## Mus musculus Tmem41b (Transmembrane protein 41B) [Q8K1A5]

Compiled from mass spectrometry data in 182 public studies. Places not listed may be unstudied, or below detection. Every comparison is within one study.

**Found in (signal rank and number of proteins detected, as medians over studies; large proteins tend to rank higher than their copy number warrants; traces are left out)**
  blastocyst | rank 630 of 4200 (5 studies, 410 to 1600)
  morula | rank 880 of 2400 (4 studies, 740 to 960)
  N9 microglia | rank 1500 of 6300 (1 study)
  round spermatids | rank 1600 of 6100 (2 studies, 1000 to 2100)
  cancer-associated fibroblasts | rank 1600 of 5500 (1 study)
  oocytes and preimplantation embryos | rank 1100 of 2600 (1 study)
  8-cell embryo | rank 1400 of 3900 (2 studies, 1100 to 1700)
  gastric epithelial cells | rank 1500 of 4400 (1 study)
  pancreas | rank 2100 of 7400 (2 studies, 2000 to 2100)
  late 1-cell embryo | rank 1800 of 5200 (2 studies, 1800 to 1900)
  spinal cord stem cell cultures | rank 2200 of 7700 (1 study)
  Paneth cells | rank 1700 of 4600 (1 study)
  GT1-7 cells | rank 1600 of 3700 (1 study)
  cardiomyocytes | rank 1900 of 5500 (1 study)
  AML12 cells | rank 2000 of 5600 (2 studies, 1900 to 2000)
  Paneth cells (Mus musculus with Salmonella enterica) | rank 1800 of 4600 (1 study)
  BV-2 cells | rank 2200 of 7100 (2 studies, 2000 to 2500)
  primary neurons | rank 2600 of 9200 (1 study)
  lung adenocarcinoma cells | rank 2100 of 5500 (1 study)
  liver-recruited macrophages | rank 1900 of 4600 (1 study)
  late 2-cell embryo | rank 2100 of 5200 (2 studies, 2000 to 2200)
  colon epithelium (Mus musculus with Citrobacter rodentium) | rank 2300 of 6300 (1 study)
  J774A.1 cells | rank 2300 of 5900 (1 study)
  BMA3.1A7 cells | rank 2300 of 5500 (1 study)
  MIN6 cells | rank 2900 of 8300 (1 study)
  colon epithelial cells | rank 2400 of 5800 (2 studies, 1800 to 3000)
  intestinal epithelial cells | rank 2800 of 7300 (1 study)
  immortalized macrophages | rank 2400 of 4900 (1 study)
  spinal cord macrophages | rank 3100 of 8400 (1 study)
  cultured microglia | rank 2800 of 7000 (1 study)
  cortical astrocytes | rank 2800 of 6500 (1 study)
  calvarial osteoblasts | rank 2400 of 4800 (1 study)
  brain endothelial cells | rank 2300 of 4300 (1 study)
  pancreatic cancer organoids | rank 2600 of 5100 (1 study)
  microglia | rank 3100 of 7400 (3 studies, 2900 to 6000)
  gastruloids | rank 2700 of 5500 (1 study)
  testis | rank 3400 of 8400 (3 studies, 2200 to 5100)
  Hepa 1-6 cells | rank 3200 of 7800 (1 study)
  granulosa cells | rank 2100 of 3200 (1 study)
  MII oocytes | rank 2700 of 5200 (2 studies, 2000 to 3400)
  jejunum | rank 3300 of 7600 (2 studies, 2300 to 4300)
  bone marrow-derived macrophages | rank 3000 of 6100 (3 studies, 2600 to 4900)
  CGR8 cells | rank 3000 of 6000 (1 study)
  primary myoblasts | rank 2500 of 4100 (1 study)
  immortalized bone marrow-derived macrophages | rank 3100 of 6300 (1 study)
  spermatocytes | rank 3200 of 7000 (1 study)
  bone marrow-derived dendritic cells | rank 2200 of 3200 (1 study)
  bone marrow inflammatory monocytes | rank 3200 of 6700 (1 study)
  left ventricle | rank 2800 of 5100 (2 studies, 2300 to 3300)
  retina | rank 3100 of 6100 (5 studies, 2300 to 3600)
  brown adipose tissue | rank 3500 of 7900 (1 study)
  MH22a cells | rank 3200 of 6300 (1 study)
  RAW264.7 cells | rank 3200 of 6200 (1 study)
  oocytes | rank 2400 of 3600 (3 studies, 860 to 3300)
  small cell lung cancer cells | rank 3100 of 5700 (1 study)
  activated CD4+ T cells | rank 2700 of 4400 (1 study)
  spermatogonia | rank 3600 of 7300 (1 study)
  heart left ventricle | rank 2600 of 3900 (2 studies, 2000 to 3300)
  right ventricle | rank 2900 of 4900 (1 study)
  posterior presomitic mesoderm | rank 3700 of 7400 (1 study)
  embryonic stem cells | rank 3300 of 5900 (12 studies, middle half 2700 to 4000)
  paw skin | rank 3600 of 6900 (2 studies, 3200 to 4000)
  IMG microglial cells | rank 3900 of 7700 (2 studies, 2400 to 5400)
  gastrocnemius muscle | rank 3000 of 4700 (2 studies, 2800 to 3300)
  embryonic fibroblasts | rank 3600 of 6800 (9 studies, middle half 3300 to 4300)
  kidney | rank 3800 of 7400 (3 studies, 2000 to 5000)
  subcutaneous adipose tissue | rank 4100 of 8700 (1 study)
  B cells | rank 3900 of 7500 (1 study)
  Th2 cells | rank 3800 of 7100 (1 study)
  MEF cells | rank 3200 of 5100 (1 study)
  liver | rank 3600 of 6400 (16 studies, middle half 3200 to 4300)
  cardiac outflow tract | rank 3600 of 6200 (1 study)
  stomach | rank 4000 of 7700 (3 studies, 3800 to 4900)
  fibroblasts | rank 4100 of 7900 (1 study)
  large intestine | rank 3900 of 7300 (1 study)
  cerebellum | rank 3800 of 7000 (2 studies, 3800 to 3900)
  cortical neurons | rank 3400 of 5400 (1 study)
  visceral adipose tissue | rank 4300 of 8700 (1 study)
  anterior presomitic mesoderm | rank 4000 of 7500 (1 study)
  splenic red pulp macrophages | rank 3800 of 6400 (1 study)
  NSC-34 cells | rank 3800 of 6300 (1 study)
  small intestine epithelium | rank 3300 of 4900 (1 study)
  heart | rank 3700 of 5900 (6 studies, 1700 to 4100)
  Neuro-2a cells | rank 4100 of 7200 (2 studies, 4000 to 4300)
  C2C12 cells | rank 4100 of 7200 (1 study)
  head | rank 3700 of 5800 (1 study)
  small intestine | rank 3800 of 6000 (2 studies, 3600 to 4000)
  muscle stem cells | rank 4100 of 6900 (1 study)
  bone marrow | rank 3900 of 6200 (1 study)
  somites | rank 4300 of 7500 (1 study)
  embryo | rank 3700 of 5700 (1 study)
  neural stem cells | rank 3900 of 6200 (2 studies, 2000 to 5900)
  hepatoma cells | rank 4600 of 8600 (1 study)
  CD8+ T cells | rank 4300 of 7100 (5 studies, 3500 to 4600)
  pancreatic islets | rank 4400 of 7000 (2 studies, 3600 to 5200)
  brain | rank 4500 of 7400 (5 studies, 2600 to 5800)
  pancreatic cancer cells | rank 4400 of 7100 (1 study)
  glomeruli | rank 5200 of 9700 (1 study)
  tenocytes | rank 4200 of 6200 (1 study)
  intestine | rank 4800 of 8000 (1 study)
  hippocampus | rank 4100 of 6000 (1 study)
  cytotoxic T cells | rank 4200 of 6000 (1 study)
  gonadal adipose tissue | rank 4300 of 6400 (1 study)
  glomerulus | rank 4300 of 6300 (1 study)
  peritoneal macrophages | rank 4500 of 6800 (1 study)
  lung | rank 5100 of 8800 (4 studies, 3300 to 6200)
  T cells | rank 4700 of 7400 (1 study)
  striatum | rank 5000 of 8300 (2 studies, 4700 to 5200)
  CD4+ T cells | rank 4700 of 7400 (3 studies, 4700 to 5100)
  hypothalamus | rank 4700 of 7100 (2 studies)
  ML-1 cells | rank 4700 of 7000 (1 study)
  forebrain | rank 4900 of 7600 (1 study)
  NIH-3T3 cells | rank 4700 of 6800 (1 study)
  activated B cells | rank 5000 of 7800 (2 studies, 4100 to 5900)
  spleen | rank 5200 of 8100 (3 studies, 4300 to 5200)
  gonadal white adipocytes | rank 5200 of 7600 (1 study)
  colon | rank 5700 of 8800 (3 studies, 4700 to 6000)
  thalamus | rank 6000 of 8800 (1 study)

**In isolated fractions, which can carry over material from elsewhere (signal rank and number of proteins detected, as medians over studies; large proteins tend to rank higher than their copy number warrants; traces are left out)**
  embryonic stem cells, nucleus | rank 1300 of 6700 (1 study)
  bone marrow, membranes | rank 2500 of 8500 (1 study)

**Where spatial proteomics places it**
  endoplasmic reticulum and golgi apparatus | E14TG2a cells

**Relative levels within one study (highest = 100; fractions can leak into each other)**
  liver 100, kidney 78, brain 57
  late 1-cell embryo 100, late 2-cell embryo 78, MII oocytes 33
  blastocyst 100, morula 52, 8-cell embryo 36, 4-cell embryo 18, down to late 2-cell embryo 14
  small intestine 100, brain 78, gonadal adipose tissue 75, lung 69, down to kidney 47
  paw skin 100, dorsal spinal cord 63, sciatic nerve 35, dorsal root ganglion 25
  fractions of neural stem cells: nucleus 100, whole 48, cytosol 20
  fractions of 4T1 cells: blebbisomes 100, motile vesicles 74, large extracellular vesicles 11

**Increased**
  mouse oocytes and preimplantation embryos | 8-cell embryo vs 4-cell embryo | 1.9-fold (n=3)
  primary B cells from mouse lymph nodes, activated in culture | LPS + IL-4 stimulation vs naive | 6.9-fold (n=3)
  primary B cells from mouse lymph nodes | activated vs naive | 3.8-fold (n=3)
  CD19+ B cells sorted from lymph nodes of adult C57BL/6 mice | LPS and IL-4 (24 h) vs naive | 3.1-fold (n=3)
  B cells purified from lymph nodes of adult C57BL/6 mice | anti-CD40 (40 h) vs naive | 2.8-fold (n=3)
  B cells purified from lymph nodes of adult C57BL/6 mice | anti-CD40 + IL-4 (40 h) vs naive | 3.1-fold (n=3)
  B cells purified from lymph nodes of adult C57BL/6 mice | anti-IgM (40 h) vs naive | 2.9-fold (n=3)
  B cells purified from lymph nodes of adult C57BL/6 mice | anti-IgM + anti-CD40 (40 h) vs naive | 3.4-fold (n=3); this study has 2 more such comparisons
  blastocysts from C57BL/6J female x PWK/PhJ male mice, cultured in vitro from 8-cell embryos vs full-grown oocytes of C57BL/6J female mice | blastocyst vs full-grown oocyte | 13-fold (n=2)
  membrane fraction of bone marrow cells from INR leukemic mice co-cultured with bone marrow endothelial cells | Compound 27 Elovl1 inhibitor (7 days) vs vehicle | 1.7-fold (n=3)
  primary CD4+ T cells from mice transduced with an empty vector | CD3/CD28 activation for 24 h vs non-stimulated, empty vector | 2.2-fold (n=4)
  primary CD4+ T cells from mice transduced with an empty vector | CD3/CD28 activation for 48 h vs non-stimulated, empty vector | 3.3-fold (n=4)
  CD8+ T cells from wild-type mice | CD3/CD28 stimulation for 48 h vs not stimulated, Foxk1 knockout | 3-fold (n=4)
  EpCAM+ colonic epithelial cells sorted from distal colon of C57BL/6 mice | wild-type C. rodentium-attached cells (6 dpi) vs uninfected | 1.8-fold (n=3)
  EpCAM+ colonic epithelial cells sorted from distal colon of C57BL/6 mice | CRM12 C. rodentium-attached cells (6 dpi) vs uninfected | 1.8-fold (n=3)
  mouse embryonic fibroblasts and early iPSC colonies during reprogramming with Yamanaka factors | CYLD-deficient vs wild-type, day 3 of reprogramming | 1.8-fold (n=3)
  46C mouse embryonic stem cells | 2i + LIF medium vs serum + LIF medium | 1.6-fold (n=2)
  mouse EPP2 pancreatic cancer cells with doxycycline-induced Cas9 | Elp3 knockout vs control, both with 50 nM rapamycin | 1.6-fold (n=5)
  mouse Hepa1-6 hepatoma cells | 6-AN/Cys@ZIF-8 (24 h) vs untreated | 1.9-fold (n=4)
  J774.2 mouse macrophage cells | Mycobacterium tuberculosis infection (MOI 5, 24 h) vs uninfected | 1.5-fold (n=3)
  late 1-cell embryos of B6D2F1 mice vs metaphase II oocytes of B6D2F1 mice | late 1-cell embryos vs MII oocytes | 3.1-fold (n=2)
  liver of mice | advanced NASH (fibrotic) vs normal | 3.2-fold (n=8)
  mouse embryonic fibroblast (MEF) cells | osmotic stress (sucrose 450 mosm/L, 24 h) vs control medium, both mock transfected | 1.9-fold (n=5)
  mouse embryonic fibroblast (MEF) cells | osmotic stress (sucrose 450 mosm/L, 24 h) vs control medium, both Bpgm knockdown | 2.1-fold (n=5)
  mouse oocytes and pre-implantation embryos, zona pellucida removed | morula vs 8-cell embryo | quantified only in Morula (n=2)
  oocytes isolated from mouse ovaries | postnatal day 5 vs day 2 | 4.7-fold (n=6)
  sorted male germ cells from mouse testis | zygotene vs leptotene spermatocytes | 2.3-fold (n=3)

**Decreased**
  splenic CD23+ B cells from mice, purified and stimulated in vitro | TLR9 ligand added vs none, in wild-type B cells stimulated with anti-IgM and anti-CD40 | 1.4-fold (n=4)
  splenic CD23+ B cells from mice, purified and stimulated in vitro | TLR9 ligand added vs none, in Rock1 knockout B cells stimulated with anti-IgM and anti-CD40 | 1.5-fold (n=4)
  single pre-implantation mouse embryos | mTOR inhibitor (5 days) vs normal E4.5 | 2.2-fold (n=4)
  mouse embryonic fibroblasts and early iPSC colonies during reprogramming with Yamanaka factors | day 3 vs day 0 of reprogramming, CYLD-deficient | 1.5-fold (n=3)
  mouse E14Tg2a embryonic stem cells | serum/LIF steady state vs 2iL ground state | 1.5-fold (n=3)
  mouse E14Tg2a embryonic stem cells | 2iL to serum/LIF for 3 days vs 2iL | 1.9-fold (n=3)
  mouse E14Tg2a embryonic stem cells | CHIR99021 only (PD0325901 withdrawn) for 1 day vs 2iL | 2.2-fold (n=3)
  mouse embryonic stem cell-derived gastruloids | 120 h vs 0 h | 1.9-fold (n=3)
  mouse embryonic stem cell-derived gastruloids | 72 h vs 0 h | 2-fold (n=3)
  mouse embryonic stem cell-derived gastruloids | 96 h vs 0 h | 1.6-fold (n=3)
  heart of young mice | cardiac-specific Cox10 knockout vs wild type | 1.5-fold (n=5)
  hypothalamus of male diet-induced obese C57BL/6J mice | GLP-1RA vs vehicle | 1.7-fold (n=5)
  livers of adult female mice after 24 h fasting | hepatocyte Tsc1 knockout with RagA GTP vs wild type | 1.4-fold (n=4)
  liver of adult male CD2F1 mice | C26 tumour-bearing cachexia vs PBS control, both vehicle-treated | 1.6-fold (n=4)
  liver of mice | high-fat diet vs normal chow diet | 1.6-fold (n=8)
  allograft tumors of mouse melanoma cells grown in C57BL/6 mice | Ndufs4 knockout vs non-targeting control | 1.4-fold (n=4)
  mouse MH22a hepatoma cells | tirapazamine-resistant subline (kept in 5 µM tirapazamine) vs parental line | 1.5-fold (n=3)
  testes of adult mice | Mov10l1 conditional knockout vs littermate control | 1.6-fold (n=5)

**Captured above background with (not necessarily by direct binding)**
  streptavidin pull-downs of mitochondrial proximity-labeled proteins from dissociated kidney cells of healthy C57BL/6 mice | photocatalyst CAT-S labeling vs no-catalyst control | 5.1-fold (n=3)
  streptavidin pull-downs of APEX2-biotinylated proteins from the substantia nigra pars compacta of adult mice with Anxa1-Cre-targeted dopamine neurons | Anxa1-Cre APEX2 pull-down vs Cre-negative control, Lrrk2 G2019S vehicle | quantified only in G2019S vehicle (n=3)

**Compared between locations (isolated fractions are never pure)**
  extracellular vesicles from mouse 4T1 breast cancer cells | MoVes vs large EVs | 5.8-fold higher (n=3)
  Mus musculus | kidney vs brain | 1.4-fold higher (n=2)
  Mus musculus | liver vs brain | 1.8-fold higher (n=2)
  Mus musculus | liver vs brain | 1.5-fold higher (n=2)
  mouse neural stem cells | nucleus vs whole cell input | 2-fold higher (n=4)
  mouse neural stem cells | nucleus vs cytosol | 5-fold higher (n=4)

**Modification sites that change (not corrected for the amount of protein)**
  S10 phosphorylation (Q8K1A5): mouse 3T3-L1 adipocytes differentiated in culture | dexamethasone vs untreated, both insulin-stimulated | 2.5-fold lower (n=4)
  S10 phosphorylation (Q8K1A5): mouse 3T3-L1 adipocytes differentiated in culture | dexamethasone vs untreated, both unstimulated | 4-fold lower (n=4)
  S10 phosphorylation (Q8K1A5): mouse 3T3-L1 adipocytes differentiated in culture | TNF vs untreated, both unstimulated | 2.5-fold lower (n=4)